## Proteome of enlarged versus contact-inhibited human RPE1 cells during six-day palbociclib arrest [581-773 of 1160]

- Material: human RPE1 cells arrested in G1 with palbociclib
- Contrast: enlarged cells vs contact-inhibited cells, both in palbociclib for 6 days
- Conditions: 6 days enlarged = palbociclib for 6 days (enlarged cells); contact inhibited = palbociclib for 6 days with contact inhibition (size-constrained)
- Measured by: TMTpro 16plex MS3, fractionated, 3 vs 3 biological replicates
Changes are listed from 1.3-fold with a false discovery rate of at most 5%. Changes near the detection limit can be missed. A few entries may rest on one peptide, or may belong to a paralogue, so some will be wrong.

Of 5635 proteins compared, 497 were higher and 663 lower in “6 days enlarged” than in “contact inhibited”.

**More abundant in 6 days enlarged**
Gene	Accession	Name	Fold	Consistent replicates
TUBB3	Q13509	Tubulin beta-3 chain	1.4x	3/3
MGAT1	P26572	Alpha-1,3-mannosyl-glycoprotein 2-beta-N-acetylglucosaminyltransferase	1.4x	3/3
LYN	P07948	Tyrosine-protein kinase Lyn	1.4x	3/3
SLC31A1	O15431	High affinity copper uptake protein 1	1.4x	3/3
FBH1	Q8NFZ0	F-box DNA helicase 1	1.4x	3/3
GPD1L	Q8N335	Glycerol-3-phosphate dehydrogenase 1-like protein	1.4x	3/3
SMYD2	Q9NRG4	N-lysine methyltransferase SMYD2	1.4x	3/3
ATXN10	Q9UBB4	Ataxin-10	1.4x	3/3
ACACA	Q13085	Acetyl-CoA carboxylase 1	1.4x	3/3
HSDL2	Q6YN16	Hydroxysteroid dehydrogenase-like protein 2	1.4x	3/3
MAP2K3	P46734	Dual specificity mitogen-activated protein kinase kinase 3	1.4x	3/3
GSDME	O60443	Gasdermin-E	1.4x	3/3
CALCOCO2	Q13137	Calcium-binding and coiled-coil domain-containing protein 2	1.4x	3/3
MGLL	Q99685	Monoglyceride lipase	1.4x	3/3
GIPC2	Q8TF65	PDZ domain-containing protein GIPC2	1.4x	3/3
TJP2	Q9UDY2	Tight junction protein 2	1.4x	3/3
GLMN	Q92990	Glomulin	1.4x	3/3
TPMT	P51580	Thiopurine S-methyltransferase	1.4x	3/3
CSPG4	Q6UVK1	Chondroitin sulfate proteoglycan 4	1.4x	3/3
BCCIP	Q9P287	BRCA2 and CDKN1A-interacting protein	1.4x	3/3
GOT2	P00505	Aspartate aminotransferase, mitochondrial	1.4x	3/3
STAT1	P42224	Signal transducer and activator of transcription 1-alpha/beta	1.4x	3/3
HDAC7	Q8WUI4	Histone deacetylase 7	1.4x	3/3
NFU1	Q9UMS0	NFU1 iron-sulfur cluster scaffold homolog, mitochondrial	1.4x	3/3
EEA1	Q15075	Early endosome antigen 1	1.4x	3/3
TRIM26	Q12899	Tripartite motif-containing protein 26	1.4x	3/3
PNPO	Q9NVS9	Pyridoxine-5'-phosphate oxidase	1.4x	3/3
PGAM5	Q96HS1	Serine/threonine-protein phosphatase PGAM5, mitochondrial	1.4x	3/3
GSTO1	P78417	Glutathione S-transferase omega-1	1.4x	3/3
UBAP2	Q5T6F2	Ubiquitin-associated protein 2	1.4x	3/3
ABHD12	Q8N2K0	Lysophosphatidylserine lipase ABHD12	1.4x	3/3
FBXO21	O94952	F-box only protein 21	1.4x	3/3
DPM1	O60762	Dolichol-phosphate mannosyltransferase subunit 1	1.4x	3/3
PRMT7	Q9NVM4	Protein arginine N-methyltransferase 7	1.4x	3/3
TYW1	Q9NV66	S-adenosyl-L-methionine-dependent tRNA 4-demethylwyosine synthase TYW1	1.4x	3/3
EPB41L3	Q9Y2J2	Band 4.1-like protein 3	1.4x	3/3
VRK1	Q99986	Serine/threonine-protein kinase VRK1	1.4x	3/3
ENAH	Q8N8S7	Protein enabled homolog	1.4x	3/3
NSF	P46459	Vesicle-fusing ATPase	1.4x	3/3
OCIAD2	Q56VL3	OCIA domain-containing protein 2	1.4x	3/3
FAS	P25445	Tumor necrosis factor receptor superfamily member 6	1.4x	3/3
RETSAT	Q6NUM9	All-trans-retinol 13,14-reductase	1.4x	3/3
ELP6	Q0PNE2	Elongator complex protein 6	1.4x	3/3
BIRC2	Q13490	Baculoviral IAP repeat-containing protein 2	1.4x	3/3
DTYMK	P23919	Thymidylate kinase	1.4x	3/3
SLC25A10	Q9UBX3	Mitochondrial dicarboxylate carrier	1.4x	3/3
DIAPH1	O60610	Protein diaphanous homolog 1	1.4x	3/3
FXN	Q16595	Frataxin, mitochondrial	1.4x	3/3
COX15	Q7KZN9	Heme A synthase COX15	1.4x	3/3
STIM1	Q13586	Stromal interaction molecule 1	1.4x	3/3
LRRC8D	Q7L1W4	Volume-regulated anion channel subunit LRRC8D	1.4x	3/3
MTCH2	Q9Y6C9	Mitochondrial carrier homolog 2	1.4x	3/3
PSMD2	Q13200	26S proteasome non-ATPase regulatory subunit 2	1.4x	3/3
RANGAP1	P46060	Ran GTPase-activating protein 1	1.4x	3/3
ATP6V0A1	Q93050	V-type proton ATPase 116 kDa subunit a 1	1.4x	3/3
GART	P22102	Trifunctional purine biosynthetic protein adenosine-3	1.4x	3/3
DYSF	O75923	Dysferlin	1.4x	3/3
OSTF1	Q92882	Osteoclast-stimulating factor 1	1.4x	3/3
BAG3	O95817	BAG family molecular chaperone regulator 3	1.4x	3/3
CAT	P04040	Catalase	1.4x	3/3
RFC5	P40937	Replication factor C subunit 5	1.4x	3/3
PIEZO1	Q92508	Piezo-type mechanosensitive ion channel component 1	1.4x	3/3
PEX3	P56589	Peroxisomal biogenesis factor 3	1.4x	3/3
DNM1L	O00429	Dynamin-1-like protein	1.4x	3/3
SPR	P35270	Sepiapterin reductase	1.4x	3/3
CTPS2	Q9NRF8	CTP synthase 2	1.4x	3/3
ITGA7	Q13683	Integrin alpha-7	1.4x	3/3
PRXL2A	Q9BRX8	Peroxiredoxin-like 2A	1.4x	3/3
HIGD1A	Q9Y241	HIG1 domain family member 1A, mitochondrial	1.4x	3/3
NCDN	Q9UBB6	Neurochondrin	1.4x	3/3
FHOD1	Q9Y613	FH1/FH2 domain-containing protein 1	1.4x	3/3
AP1B1	Q10567	AP-1 complex subunit beta-1	1.4x	3/3
MCCC2	Q9HCC0	Methylcrotonoyl-CoA carboxylase beta chain, mitochondrial	1.4x	3/3
SPATS2	Q86XZ4	Spermatogenesis-associated serine-rich protein 2	1.4x	3/3
MYH3	P11055	Myosin-3	1.4x	3/3
CARS2	Q9HA77	Probable cysteine--tRNA ligase, mitochondrial	1.4x	3/3
MTCH1	Q9NZJ7	Mitochondrial carrier homolog 1	1.4x	3/3
SLC9A6	Q92581	Sodium/hydrogen exchanger 6	1.4x	3/3
PGP	A6NDG6	Glycerol-3-phosphate phosphatase	1.4x	3/3
PITRM1	Q5JRX3	Presequence protease, mitochondrial	1.4x	3/3
PVR	P15151	Poliovirus receptor	1.4x	3/3
CSE1L	P55060	Exportin-2	1.4x	3/3
NANS	Q9NR45	N-acetylneuraminate-9-phosphate synthase	1.4x	3/3
HEMK2	Q9Y5N5	Methyltransferase HEMK2	1.4x	3/3
ADAMTS12	P58397	A disintegrin and metalloproteinase with thrombospondin motifs 12	1.4x	3/3
HSP90AA1	P07900	Heat shock protein HSP 90-alpha	1.4x	3/3
ETHE1	O95571	Persulfide dioxygenase ETHE1, mitochondrial	1.4x	3/3
STAT6	P42226	Signal transducer and activator of transcription 6	1.4x	3/3
MBOAT2	Q6ZWT7	Membrane-bound glycerophospholipid O-acyltransferase 2	1.4x	3/3
ACO1	P21399	Cytoplasmic aconitate hydratase	1.4x	3/3
RER1	O15258	Protein RER1	1.4x	3/3
NF2	P35240	Merlin	1.4x	3/3
CLGN	O14967	Calmegin	1.4x	3/3
MYO1E	Q12965	Unconventional myosin-Ie	1.4x	3/3
RGS3	P49796	Regulator of G-protein signaling 3	1.4x	3/3
RAB27B	O00194	Ras-related protein Rab-27B	1.4x	3/3

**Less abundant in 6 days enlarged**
Gene	Accession	Name	Fold	Consistent replicates
EGFR	P00533	Epidermal growth factor receptor	1.5x	3/3
HMGA1	P17096	High mobility group protein HMG-I/HMG-Y	1.5x	3/3
PLOD1	Q02809	Procollagen-lysine,2-oxoglutarate 5-dioxygenase 1	1.5x	3/3
CGGBP1	Q9UFW8	CGG triplet repeat-binding protein 1	1.5x	3/3
CLU	P10909	Clusterin	1.5x	3/3
PGK2	P07205	Phosphoglycerate kinase 2	1.5x	3/3
CRELD2	Q6UXH1	Protein disulfide isomerase CRELD2	1.5x	3/3
GM2A	P17900	Ganglioside GM2 activator	1.5x	3/3
NNMT	P40261	Nicotinamide N-methyltransferase	1.5x	3/3
SMARCAD1	Q9H4L7	SWI/SNF-related matrix-associated actin-dependent regulator of chromatin subfamily A containing DEAD/H box 1	1.5x	3/3
ZC2HC1A	Q96GY0	Zinc finger C2HC domain-containing protein 1A	1.5x	3/3
LARP1B	Q659C4	La-related protein 1B	1.5x	3/3
HMGB3	O15347	High mobility group protein B3	1.5x	3/3
UGGT2	Q9NYU1	UDP-glucose:glycoprotein glucosyltransferase 2	1.5x	3/3
H4C1	P62805	Histone H4	1.5x	3/3
TMX4	Q9H1E5	Thioredoxin-related transmembrane protein 4	1.5x	3/3
NIPSNAP2	O75323	Protein NipSnap homolog 2	1.5x	3/3
MGAT4B	Q9UQ53	Alpha-1,3-mannosyl-glycoprotein 4-beta-N-acetylglucosaminyltransferase B	1.5x	3/3
CCPG1	Q9ULG6	Cell cycle progression protein 1	1.5x	3/3
CYBC1	Q9BQA9	Cytochrome b-245 chaperone 1	1.5x	3/3
SEL1L	Q9UBV2	Protein sel-1 homolog 1	1.5x	3/3
PALM	O75781	Paralemmin-1	1.5x	3/3
ARSB	P15848	Arylsulfatase B	1.5x	3/3
NELFB	Q8WX92	Negative elongation factor B	1.5x	3/3
ISY1	Q9ULR0	Pre-mRNA-splicing factor ISY1 homolog	1.5x	3/3
PLA2R1	Q13018	Secretory phospholipase A2 receptor	1.5x	3/3
RSRC2	Q7L4I2	Arginine/serine-rich coiled-coil protein 2	1.5x	3/3
FAM120C	Q9NX05	Constitutive coactivator of PPAR-gamma-like protein 2	1.5x	3/3
MECP2	P51608	Methyl-CpG-binding protein 2	1.5x	3/3
ASAH1	Q13510	Acid ceramidase	1.5x	3/3
NAB2	Q15742	NGFI-A-binding protein 2	1.5x	3/3
ACP2	P11117	Lysosomal acid phosphatase	1.5x	3/3
INTS2	Q9H0H0	Integrator complex subunit 2	1.5x	3/3
ZHX2	Q9Y6X8	Zinc fingers and homeoboxes protein 2	1.5x	3/3
CDKN2C	P42773	Cyclin-dependent kinase 4 inhibitor C	1.5x	3/3
BANF1	O75531	Barrier-to-autointegration factor	1.5x	3/3
RNGTT	O60942	mRNA-capping enzyme	1.5x	3/3
VPS13C	Q709C8	Intermembrane lipid transfer protein VPS13C	1.5x	3/3
MEGF6	O75095	Multiple epidermal growth factor-like domains protein 6	1.5x	3/3
PUM2	Q8TB72	Pumilio homolog 2	1.5x	3/3
CACNA2D1	P54289	Voltage-dependent calcium channel subunit alpha-2/delta-1	1.5x	3/3
EIF4A2	Q14240	Eukaryotic initiation factor 4A-II	1.5x	3/3
ANTXR2	P58335	Anthrax toxin receptor 2	1.5x	3/3
ENO2	P09104	Gamma-enolase	1.5x	3/3
OARD1	Q9Y530	ADP-ribose glycohydrolase OARD1	1.5x	3/3
RBM39	Q14498	RNA-binding protein 39	1.5x	3/3
PCYOX1	Q9UHG3	Prenylcysteine oxidase 1	1.5x	3/3
PDGFRB	P09619	Platelet-derived growth factor receptor beta	1.5x	3/3
NFX1	Q12986	Transcriptional repressor NF-X1	1.5x	3/3
LENG8	Q96PV6	Leukocyte receptor cluster member 8	1.5x	3/3
ARHGEF18	Q6ZSZ5	Rho guanine nucleotide exchange factor 18	1.5x	3/3
DNASE2	O00115	Deoxyribonuclease-2-alpha	1.5x	3/3
DOCK1	Q14185	Dedicator of cytokinesis protein 1	1.5x	3/3
FERMT2	Q96AC1	Fermitin family homolog 2	1.5x	3/3
HNRNPD	Q14103	Heterogeneous nuclear ribonucleoprotein D0	1.5x	3/3
CCN2	P29279	CCN family member 2	1.5x	3/3
BUD31	P41223	Protein BUD31 homolog	1.5x	3/3
LMNA	P02545	Prelamin-A/C	1.5x	3/3
TMEM181	Q9P2C4	Transmembrane protein 181	1.5x	3/3
MTFR1L	Q9H019	Mitochondrial fission regulator 1-like	1.5x	3/3
MAX	P61244	Protein max	1.5x	3/3
SLC38A10	Q9HBR0	Solute carrier family 38 member 10	1.5x	3/3
EPB41L2	O43491	Band 4.1-like protein 2	1.5x	3/3
ANXA5	P08758	Annexin A5	1.5x	3/3
CFAP298	P57076	Cilia- and flagella-associated protein 298	1.5x	3/3
FOSL2	P15408	Fos-related antigen 2	1.5x	3/3
SRSF3	P84103	Serine/arginine-rich splicing factor 3	1.5x	3/3
DDX21	Q9NR30	Nucleolar RNA helicase 2	1.5x	3/3
LGALS3BP	Q08380	Galectin-3-binding protein	1.5x	3/3
ANKRD50	Q9ULJ7	Ankyrin repeat domain-containing protein 50	1.5x	3/3
TMEM185A	Q8NFB2	Transmembrane protein 185A	1.5x	3/3
TRIO	O75962	Triple functional domain protein	1.5x	3/3
POFUT2	Q9Y2G5	GDP-fucose protein O-fucosyltransferase 2	1.5x	3/3
POGZ	Q7Z3K3	Pogo transposable element with ZNF domain	1.5x	3/3
SH3BP1	Q9Y3L3	SH3 domain-binding protein 1	1.5x	3/3
SELENOF	O60613	Selenoprotein F	1.5x	3/3
TGFB2	P61812	Transforming growth factor beta-2 proprotein	1.5x	3/3
YIF1A	O95070	Protein YIF1A	1.5x	3/3
CSGALNACT2	Q8N6G5	Chondroitin sulfate N-acetylgalactosaminyltransferase 2	1.5x	3/3
AKAP12	Q02952	A-kinase anchor protein 12	1.5x	3/3
FUS	P35637	RNA-binding protein FUS	1.5x	3/3
PHGDH	O43175	D-3-phosphoglycerate dehydrogenase	1.5x	3/3
RBM8A	Q9Y5S9	RNA-binding protein 8A	1.5x	3/3
ZDHHC17	Q8IUH5	Palmitoyltransferase ZDHHC17	1.5x	3/3
SMPDL3A	Q92484	Cyclic GMP-AMP phosphodiesterase SMPDL3A	1.5x	3/3
RCC2	Q9P258	Protein RCC2	1.5x	3/3
H3C1	P68431	Histone H3.1	1.4x	3/3
HDAC2	Q92769	Histone deacetylase 2	1.4x	3/3
IAH1	Q2TAA2	Isoamyl acetate-hydrolyzing esterase 1 homolog	1.4x	3/3
MACROH2A2	Q9P0M6	Core histone macro-H2A.2	1.4x	3/3
TMOD2	Q9NZR1	Tropomodulin-2	1.4x	3/3
SNX9	Q9Y5X1	Sorting nexin-9	1.4x	3/3
P4HA2	O15460	Prolyl 4-hydroxylase subunit alpha-2	1.4x	3/3
NRAS	P01111	GTPase NRas	1.4x	3/3
ERI3	O43414	ERI1 exoribonuclease 3	1.4x	3/3
CDH2	P19022	Cadherin-2	1.4x	3/3
CAMLG	P49069	Guided entry of tail-anchored proteins factor CAMLG	1.4x	3/3